## Spent medium of axenic Phaeodactylum tricornutum cultures at day 12 compared with day 0 (HILIC, positive mode)

The model diatom Phaeodactylum tricornutum was grown axenically, and spent medium from 12-day-old cultures was compared with medium sampled right after inoculation. Algal exudates are thought to mediate the relationships between algae and bacteria. The medium was concentrated on a solid-phase extraction resin before LC-MS/MS.

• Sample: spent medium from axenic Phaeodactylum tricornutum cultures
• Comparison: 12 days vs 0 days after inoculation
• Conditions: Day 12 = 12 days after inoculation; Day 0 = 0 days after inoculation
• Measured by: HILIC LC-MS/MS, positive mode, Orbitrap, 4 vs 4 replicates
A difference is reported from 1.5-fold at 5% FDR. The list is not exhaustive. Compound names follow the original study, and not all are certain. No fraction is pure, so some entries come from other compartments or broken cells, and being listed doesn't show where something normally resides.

Of 19 compounds tested, 14 were higher and none lower in “Day 12” than in “Day 0”.

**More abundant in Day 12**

| Name | Factor | Consistent replicates |
| --- | --- | --- |
| 5'-Methylthioadenosine | 630x | 4/4 |
| Uracil | 180x | 4/4 |
| Cytosine | 85x | 4/4 |
| Guanine | 75x | 4/4 |
| Thymine | 75x | 4/4 |
| 5'-Deoxyadenosine or 2'-Deoxyadenosine | 72x | 4/4 |
| Pyridoxine | 66x | 4/4 |
| Adenosine | 34x | 4/4 |
| Cytidine | 22x | 4/4 |
| 4-Methoxyphenylacetic acid | 20x | 4/4 |
| Indole-3-acetaldehyde | 17x | 4/4 |
| Thiamine | 16x | 4/4 |
| Riboflavin | 8.7x | 4/4 |
| Biotin | 6.2x | 4/4 |

Every listed change is a rise at day 12, and nucleosides and nucleobases such as 5'-methylthioadenosine, uracil and cytosine show the largest rises. Because freshly inoculated medium holds little of these compounds, the very large fold changes partly reflect a near-background starting level.